SPAC2E1P5.01c (Endoplasmic reticulum mannosyl-oligosaccharide 1,2-alpha-mannosidase), Schizosaccharomyces pombe

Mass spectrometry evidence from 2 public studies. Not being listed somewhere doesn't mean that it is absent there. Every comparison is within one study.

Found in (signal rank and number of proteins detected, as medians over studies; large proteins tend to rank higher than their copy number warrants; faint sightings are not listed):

cultured cells  no. 1900 of 3600 (1 study)

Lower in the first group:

phosphate-free medium for 8 h vs before starvation, in Schizosaccharomyces pombe whole-cell lysates: 1.5-fold
phosphate-free medium for 12 h vs before starvation, in Schizosaccharomyces pombe whole-cell lysates: 1.6-fold
phosphate-free medium for 24 h vs before starvation, in Schizosaccharomyces pombe whole-cell lysates: 2.1-fold